**Homo sapiens EMP2 (Epithelial membrane protein 2) [P54851]**

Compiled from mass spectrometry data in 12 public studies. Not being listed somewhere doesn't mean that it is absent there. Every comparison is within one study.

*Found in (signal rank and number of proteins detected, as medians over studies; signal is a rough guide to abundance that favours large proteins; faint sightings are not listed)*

* metastatic pancreatic ductal adenocarcinoma tumor  rank 3000 of 7000 (1 study)
* CA1 region of hippocampus  rank 3300 of 5300 (1 study)
* perirhinal cortex  rank 3300 of 4900 (1 study)
* iPSC-derived astrocytes (Homo sapiens with JC polyomavirus)  rank 4200 of 7600 (1 study)
* kidney cortex  rank 3800 of 6200 (1 study)
* N/TERT-1 keratinocytes  rank 4100 of 6900 (1 study)
* pancreatic neuroendocrine neoplasm  rank 4200 of 7000 (1 study)
* MCF7 cells  rank 4300 of 6600 (1 study)
* pericytes (Homo sapiens with Human immunodeficiency virus 1 with Severe acute respiratory syndrome coronavirus 2)  rank 4300 of 6500 (1 study)
* A549-ACE2 cells (Homo sapiens with Severe acute respiratory syndrome coronavirus 2)  rank 4400 of 6300 (1 study)
* BT-20 cells  rank 5700 of 8100 (1 study)

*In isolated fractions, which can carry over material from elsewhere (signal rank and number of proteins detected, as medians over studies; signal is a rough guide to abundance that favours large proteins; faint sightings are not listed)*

* lung, extracellular vesicles  rank 11 of 1800 (1 study)

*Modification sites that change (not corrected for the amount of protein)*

* K126 acetylation (P54851): human HAP1 cells; HDAC3 knockout with catalytically inactive HDAC3 vs wild type: 1.7× lower (n=3)